Title: mKIAA0024 (MKIAA0024 protein), Mus musculus

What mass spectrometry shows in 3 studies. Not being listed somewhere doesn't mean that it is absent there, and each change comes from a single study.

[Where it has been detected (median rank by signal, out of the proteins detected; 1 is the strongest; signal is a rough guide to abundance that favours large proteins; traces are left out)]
thalamus | no. 3900 of 8800 (1 study)
fibroblasts | no. 4300 of 7900 (1 study)
brain | no. 5300 of 7600 (1 study)